# Proteome of unedited human BEAS-2B bronchial epithelial cells [1-518 of 7770]

BEAS-2B is a human bronchial epithelial cell line derived from normal airway tissue and immortalized with an adenovirus–SV40 hybrid virus, so it is not a cancer line. These are the unedited parental cells, whole-cell lysates grown as controls for a CRISPR/Cas9 knock-in of the BRAF V600E mutation, a change that leaves the BRAF kinase constantly active and drives MAPK signalling in some lung cancers.

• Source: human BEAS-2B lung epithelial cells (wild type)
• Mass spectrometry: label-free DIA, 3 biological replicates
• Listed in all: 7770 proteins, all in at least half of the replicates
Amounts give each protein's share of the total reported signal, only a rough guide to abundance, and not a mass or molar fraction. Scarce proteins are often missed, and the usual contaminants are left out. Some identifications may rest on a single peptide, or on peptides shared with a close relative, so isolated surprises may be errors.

| Symbol | Abundance (%) |
| --- | --- |
| ACTG1 | 4.7 |
| H4C1 | 4.5 |
| VIM | 1.9 |
| TUBB4B | 1.5 |
| GAPDH | 0.91 |
| PKM | 0.9 |
| PPIA | 0.89 |
| ANXA2 | 0.85 |
| HSP90AB1 | 0.75 |
| YWHAQ | 0.75 |
| HSPA8 | 0.74 |
| MIF | 0.65 |
| TPM4 | 0.63 |
| TUBB | 0.59 |
| MSN | 0.55 |
| TPI1 | 0.48 |
| PFN1 | 0.48 |
| LDHA | 0.48 |
| TAGLN2 | 0.48 |
| ENO1 | 0.42 |
| HNRNPA2B1 | 0.4 |
| H1-4/H1-3/H1-2 | 0.38 |
| YWHAZ | 0.38 |
| MYH9 | 0.37 |
| RPS27A | 0.37 |
| ALDOA | 0.35 |
| EEF2 | 0.34 |
| CFL1 | 0.33 |
| MYL9 | 0.32 |
| HSP90AA1 | 0.32 |
| NME1 | 0.32 |
| KRT18 | 0.31 |
| LGALS1 | 0.29 |
| TXN | 0.28 |
| HNRNPK | 0.28 |
| EEF1G | 0.28 |
| ACTN4 | 0.27 |
| PRDX1 | 0.27 |
| FLNB | 0.27 |
| TPM3 | 0.27 |
| RPS18 | 0.26 |
| ATP5F1A | 0.26 |
| FLNA | 0.26 |
| CLTC | 0.26 |
| RAN | 0.26 |
| RAB6A | 0.25 |
| HNRNPA1 | 0.25 |
| HSP90B1 | 0.25 |
| ARF1 | 0.24 |
| HSPA5 | 0.24 |
| KRT8 | 0.23 |
| RAB1A | 0.23 |
| PTGES3 | 0.23 |
| LMNA | 0.22 |
| RPL22 | 0.22 |
| STMN1 | 0.22 |
| HSPA1L | 0.22 |
| ANXA1 | 0.22 |
| RPLP2 | 0.22 |
| ANXA5 | 0.21 |
| HSPE1 | 0.21 |
| AHNAK | 0.21 |
| RPL13 | 0.2 |
| RPS9 | 0.2 |
| SNRPE | 0.2 |
| PRDX6 | 0.19 |
| RHOA | 0.19 |
| EEF1D | 0.19 |
| RPL12 | 0.18 |
| PDIA3 | 0.18 |
| EEF1A1 | 0.18 |
| P4HB | 0.18 |
| RPS19 | 0.18 |
| RPS6 | 0.18 |
| LRRC59 | 0.18 |
| PCBP2 | 0.18 |
| RPL4 | 0.17 |
| ATP5F1B | 0.17 |
| HSPB1 | 0.17 |
| ARF4 | 0.17 |
| RPL27A | 0.17 |
| MYL6B | 0.16 |
| H2AX | 0.16 |
| PGAM1 | 0.16 |
| DDX3Y | 0.16 |
| ACTN1 | 0.16 |
| H1-1 | 0.16 |
| RPL23 | 0.16 |
| FKBP1A | 0.16 |
| NPM1 | 0.15 |
| YWHAE | 0.15 |
| RPL11 | 0.15 |
| TAGLN | 0.15 |
| PLEC | 0.15 |
| PPIB | 0.15 |
| EIF4A1 | 0.15 |
| RTN4 | 0.14 |
| RPS16 | 0.14 |
| SRSF3 | 0.14 |
| RPL10 | 0.14 |
| SH3BGRL3 | 0.14 |
| EIF5A | 0.14 |
| H2AZ1/H2AZ2 | 0.14 |
| RPL18 | 0.14 |
| XRCC6 | 0.13 |
| LDHB | 0.13 |
| HNRNPD | 0.13 |
| GNB2 | 0.13 |
| CANX | 0.13 |
| RPS3 | 0.13 |
| YWHAB | 0.13 |
| RPL9 | 0.13 |
| DDX5 | 0.13 |
| RPS25 | 0.12 |
| PSAP | 0.12 |
| SRSF1 | 0.12 |
| ACTR2 | 0.12 |
| RPL10A | 0.12 |
| RPS10 | 0.12 |
| RPL6 | 0.12 |
| RACK1 | 0.12 |
| H1-5 | 0.12 |
| HNRNPA3 | 0.12 |
| RAC1 | 0.12 |
| RPS4X | 0.12 |
| RPL28 | 0.12 |
| ATP1A1 | 0.11 |
| PABPC1 | 0.11 |
| RPLP0 | 0.11 |
| RPS13 | 0.11 |
| MYL12B/MYL12A | 0.11 |
| RPL34 | 0.11 |
| PCBP1 | 0.11 |
| TUBB6 | 0.11 |
| ANP32B | 0.11 |
| NME2P1 | 0.11 |
| TBCA | 0.11 |
| ANXA6 | 0.11 |
| STMN2 | 0.11 |
| ARPC4 | 0.11 |
| NCL | 0.11 |
| RPL7 | 0.11 |
| SLC3A2 | 0.11 |
| RPL26 | 0.11 |
| HNRNPAB | 0.11 |
| ATP5MF | 0.11 |
| VCP | 0.11 |
| CAPZA1 | 0.11 |
| SYNCRIP | 0.1 |
| G6PD | 0.1 |
| PHB1 | 0.1 |
| ARHGDIA | 0.1 |
| RPL36 | 0.1 |
| SET | 0.1 |
| STIP1 | 0.1 |
| CLIC1 | 0.099 |
| RAP1B/RAP1A | 0.098 |
| MAP4 | 0.097 |
| PGK1 | 0.096 |
| ITGB1 | 0.096 |
| SHMT2 | 0.095 |
| KPNB1 | 0.095 |
| GSTO1 | 0.095 |
| TMSB4X | 0.095 |
| RPL17 | 0.094 |
| GDI2 | 0.094 |
| CAP1 | 0.093 |
| RPL24 | 0.092 |
| RPL35 | 0.091 |
| PAFAH1B2 | 0.09 |
| MDH2 | 0.09 |
| RPS15A | 0.09 |
| HNRNPH1 | 0.09 |
| S100A10 | 0.089 |
| CD44 | 0.088 |
| HSPD1 | 0.088 |
| CAVIN1 | 0.088 |
| HNRNPR | 0.087 |
| TKT | 0.087 |
| SNRPB | 0.087 |
| PA2G4 | 0.086 |
| RPL7A | 0.086 |
| PFKP | 0.086 |
| PSMB2 | 0.086 |
| DUT | 0.086 |
| ACOT7 | 0.084 |
| RPS2 | 0.084 |
| CCT8 | 0.084 |
| TPM1 | 0.083 |
| MDH1 | 0.082 |
| PSME1 | 0.082 |
| LMNB1 | 0.082 |
| CNN3 | 0.082 |
| EZR | 0.082 |
| GLO1 | 0.082 |
| DDX39B | 0.081 |
| PHB2 | 0.081 |
| RPL30 | 0.08 |
| VDAC1 | 0.08 |
| CSE1L | 0.08 |
| GANAB | 0.08 |
| RANBP1 | 0.08 |
| PHGDH | 0.079 |
| WDR1 | 0.078 |
| CTSB | 0.078 |
| PLIN3 | 0.078 |
| DPYSL2 | 0.078 |
| LIMA1 | 0.078 |
| RPS28 | 0.078 |
| AKR1B1 | 0.077 |
| SNRPD2 | 0.077 |
| SLC25A5 | 0.077 |
| GPI | 0.076 |
| XRCC5 | 0.076 |
| RPSA | 0.076 |
| HNRNPM | 0.076 |
| SAR1A | 0.076 |
| NONO | 0.076 |
| PPP2R1A | 0.075 |
| RAB7A | 0.075 |
| RPL21 | 0.075 |
| CCT2 | 0.075 |
| FLNC | 0.074 |
| RPL13A | 0.074 |
| CALR | 0.074 |
| UBA1 | 0.074 |
| EEF1B2 | 0.074 |
| HNRNPU | 0.073 |
| TALDO1 | 0.073 |
| UBE2I | 0.073 |
| UBE2V2 | 0.073 |
| PSMA1 | 0.073 |
| IQGAP1 | 0.073 |
| AKR1A1 | 0.072 |
| RPS20 | 0.071 |
| ILF2 | 0.071 |
| HNRNPC | 0.07 |
| NUDC | 0.07 |
| VCL | 0.07 |
| HSPA1A/HSPA1B | 0.069 |
| CCT3 | 0.068 |
| CCT7 | 0.068 |
| HNRNPDL | 0.067 |
| C1QBP | 0.067 |
| HSPA4 | 0.067 |
| VAT1 | 0.067 |
| SEC22B | 0.067 |
| SNRPD3 | 0.066 |
| SFPQ | 0.066 |
| SSBP1 | 0.066 |
| ERP29 | 0.065 |
| AHCY | 0.065 |
| CKAP4 | 0.064 |
| PRKCSH | 0.064 |
| NPEPPS | 0.062 |
| UCHL1 | 0.062 |
| SUMO2 | 0.062 |
| BCAP31 | 0.062 |
| TMTC3 | 0.061 |
| RPL18A | 0.061 |
| LASP1 | 0.061 |
| NAP1L1 | 0.061 |
| KHSRP | 0.06 |
| VDAC2 | 0.06 |
| CBR1 | 0.06 |
| HSPA9 | 0.06 |
| ARPC5 | 0.06 |
| RPS12 | 0.059 |
| PPP1CA | 0.059 |
| YWHAG | 0.059 |
| TRIM28 | 0.059 |
| KRT7 | 0.059 |
| ACTR3 | 0.059 |
| RRM2 | 0.058 |
| TLN1 | 0.058 |
| TMPO | 0.058 |
| FKBP2 | 0.058 |
| PRDX3 | 0.057 |
| DBN1 | 0.057 |
| ELOB | 0.057 |
| ARPC2 | 0.057 |
| CCT6A | 0.057 |
| RAB11B | 0.057 |
| SLC16A3 | 0.056 |
| UAP1 | 0.056 |
| TMEM109 | 0.056 |
| ILF3 | 0.056 |
| RAB5C | 0.056 |
| SURF4 | 0.056 |
| OLA1 | 0.056 |
| VPS26A | 0.056 |
| FBL | 0.056 |
| TCP1 | 0.055 |
| GNB1 | 0.055 |
| HNRNPL | 0.055 |
| COPA | 0.055 |
| ITGA3 | 0.055 |
| AP2S1 | 0.055 |
| PSMC1 | 0.055 |
| IMPDH2 | 0.055 |
| ELAVL1 | 0.054 |
| NAP1L4 | 0.054 |
| TUFM | 0.054 |
| FASN | 0.054 |
| DDX3X | 0.054 |
| SRP9 | 0.054 |
| RAB10 | 0.054 |
| CAPNS1 | 0.054 |
| PSMA6 | 0.053 |
| SFN | 0.053 |
| PLOD2 | 0.053 |
| PLS3 | 0.053 |
| PGD | 0.053 |
| CDC37 | 0.052 |
| FUBP1 | 0.052 |
| UBE2N | 0.052 |
| PEA15 | 0.051 |
| RNH1 | 0.051 |
| S100A11 | 0.051 |
| DHX9 | 0.051 |
| SRM | 0.05 |
| RPN1 | 0.05 |
| NARS1 | 0.05 |
| SERPINH1 | 0.049 |
| DTYMK | 0.049 |
| CALM1/CALM2/CALM3 | 0.049 |
| RBMX | 0.049 |
| KHDRBS1 | 0.049 |
| RPL14 | 0.049 |
| MAPRE1 | 0.049 |
| MCM3 | 0.049 |
| CTSD | 0.048 |
| KARS1 | 0.048 |
| DDOST | 0.048 |
| CALU | 0.048 |
| G3BP1 | 0.047 |
| RUVBL2 | 0.047 |
| ARL6IP5 | 0.047 |
| NEDD8 | 0.047 |
| RPL15 | 0.047 |
| SARNP | 0.047 |
| LRPPRC | 0.047 |
| RPS17 | 0.047 |
| SLC25A3 | 0.047 |
| PDLIM1 | 0.047 |
| BTF3 | 0.047 |
| ERH | 0.046 |
| OTUB1 | 0.046 |
| ETF1 | 0.046 |
| LTA4H | 0.046 |
| BASP1 | 0.045 |
| HPRT1 | 0.045 |
| NASP | 0.045 |
| SRSF7 | 0.045 |
| PTBP1 | 0.045 |
| THY1 | 0.045 |
| TNC | 0.045 |
| SSR1 | 0.045 |
| HK1 | 0.045 |
| PSMC4 | 0.045 |
| RPL38 | 0.045 |
| VDAC3 | 0.044 |
| CCT5 | 0.044 |
| RPN2 | 0.044 |
| PDIA4 | 0.044 |
| APMAP | 0.044 |
| CAPZB | 0.044 |
| FDPS | 0.044 |
| TPM2 | 0.043 |
| PAFAH1B3 | 0.043 |
| SRSF9 | 0.043 |
| SPTBN1 | 0.043 |
| DEK | 0.043 |
| MATR3 | 0.043 |
| CDC42 | 0.043 |
| RUVBL1 | 0.043 |
| PDLIM7 | 0.043 |
| U2AF1 | 0.043 |
| RPL3 | 0.043 |
| RARS1 | 0.042 |
| PSMA2 | 0.042 |
| ACLY | 0.042 |
| RPS27 | 0.042 |
| SF3B2 | 0.042 |
| DNAJC8 | 0.042 |
| FKBP4 | 0.042 |
| CYB5R3 | 0.042 |
| ARPC3 | 0.042 |
| FKBP3 | 0.042 |
| PPP2CB/PPP2CA | 0.042 |
| ANP32A | 0.042 |
| ETHE1 | 0.042 |
| PSMD7 | 0.042 |
| HARS1 | 0.042 |
| PYGL | 0.042 |
| HNRNPA0 | 0.042 |
| EIF3K | 0.042 |
| CACYBP | 0.042 |
| ALCAM | 0.041 |
| COPZ1 | 0.041 |
| PSMC5 | 0.041 |
| RCN1 | 0.041 |
| HNRNPH3 | 0.041 |
| CTPS1 | 0.041 |
| SOD2 | 0.041 |
| RAD23B | 0.041 |
| APEX1 | 0.041 |
| MVP | 0.041 |
| CFL2 | 0.041 |
| RPS8 | 0.041 |
| KIF5B | 0.04 |
| LMAN2 | 0.04 |
| CALD1 | 0.04 |
| DYNC1H1 | 0.04 |
| DDT | 0.04 |
| EIF3E | 0.04 |
| SUB1 | 0.04 |
| FUS | 0.04 |
| EIF3F | 0.04 |
| PRKDC | 0.04 |
| HYOU1 | 0.04 |
| MBOAT7 | 0.04 |
| VAPA | 0.04 |
| PDIA6 | 0.04 |
| GRIA1/GRIA2/GRIA3 | 0.04 |
| SNRPA1 | 0.039 |
| CCT4 | 0.039 |
| EIF4B | 0.039 |
| HEXB | 0.039 |
| CD151 | 0.039 |
| SPTAN1 | 0.039 |
| UBE2D3/UBE2D2 | 0.038 |
| PCNA | 0.038 |
| GART | 0.038 |
| COX7A2 | 0.038 |
| PSMA5 | 0.038 |
| SEC11A | 0.038 |
| EIF3CL/EIF3C | 0.038 |
| TUBB2B | 0.038 |
| RNPEP | 0.038 |
| LSM3 | 0.038 |
| PARK7 | 0.038 |
| GNAI2 | 0.038 |
| CHMP4B | 0.038 |
| TXNDC5 | 0.038 |
| TPD52L2 | 0.037 |
| ATIC | 0.037 |
| S100A13 | 0.037 |
| PSIP1 | 0.037 |
| RPS23 | 0.037 |
| DSTN | 0.037 |
| GSDMD | 0.037 |
| PLD3 | 0.037 |
| PPME1 | 0.037 |
| EIF4H | 0.037 |
| TARS1 | 0.037 |
| GOT2 | 0.036 |
| PRMT1 | 0.036 |
| SND1 | 0.036 |
| NQO1 | 0.036 |
| HLA-G | 0.036 |
| MELTF | 0.036 |
| ATP5PO | 0.036 |
| ANXA7 | 0.036 |
| AP2B1 | 0.036 |
| TMED9 | 0.035 |
| CYCS | 0.035 |
| EIF4G1 | 0.035 |
| ALYREF | 0.035 |
| UBE2M | 0.035 |
| ALDH7A1 | 0.035 |
| PPA1 | 0.035 |
| PAICS | 0.035 |
| CAND1 | 0.035 |
| EIF3B | 0.035 |
| RAB18 | 0.035 |
| AP2A1 | 0.034 |
| PSMC2 | 0.034 |
| SDHB | 0.034 |
| PSME2 | 0.034 |
| DHCR24 | 0.034 |
| NUTF2 | 0.034 |
| MYADM | 0.034 |
| DDX17 | 0.034 |
| GMPS | 0.034 |
| DLST | 0.034 |
| CLIC4 | 0.033 |
| SBDS | 0.033 |
| ARL3 | 0.033 |
| CAPRIN1 | 0.033 |
| FHL2 | 0.033 |
| SSRP1 | 0.033 |
| RALY | 0.033 |
| CPNE3 | 0.033 |
| CD63 | 0.033 |
| U2AF2 | 0.033 |
| TK1 | 0.033 |
| MTCH2 | 0.033 |
| FSCN1 | 0.033 |
| AK1 | 0.033 |
| RBBP7 | 0.033 |
| PRDX5 | 0.033 |
| ARL8A | 0.033 |
| SNRPGP15/SNRPG | 0.033 |
| UBE2L3 | 0.033 |
| COX6C | 0.033 |
| FH | 0.033 |
| MCM4 | 0.033 |
| RPA2 | 0.033 |
| PSMA3 | 0.032 |
| TMX1 | 0.032 |
| PPL | 0.032 |
| ATP2A2 | 0.032 |
| NAT1 | 0.032 |
| PSAT1 | 0.032 |
| MYDGF | 0.032 |
| RPS15 | 0.032 |
| GET3 | 0.032 |

Cytoskeletal proteins lead the list (cytoplasmic actin, tubulins, tropomyosins, filamins), alongside glycolytic enzymes such as GAPDH, pyruvate kinase, enolase and lactate dehydrogenase A, and chaperones of the HSP90 and HSP70 families. Vimentin ranks well above keratins 8 and 18, in keeping with the partly mesenchymal character of this cultured airway line. Values are each protein's share of the total measured intensity, not absolute amounts. The three replicates are separate flasks of a single cell line, so they all derive from one donor.